Trio Rho guanine nucleotide exchange factor (TRIO) in Chlorocebus sabaeus

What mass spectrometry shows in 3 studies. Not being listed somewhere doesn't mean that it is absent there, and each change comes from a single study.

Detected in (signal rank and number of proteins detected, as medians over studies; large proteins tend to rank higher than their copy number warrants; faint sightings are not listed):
  Vero E6 cells (Chlorocebus sabaeus with Severe acute respiratory syndrome coronavirus 2)  no. 1600 of 5200 (2 studies, 820 to 2300)
  Vero E6 cells  no. 1600 of 5100 (2 studies, 560 to 2700)
  COS-7 cells  no. 3900 of 7900 (1 study)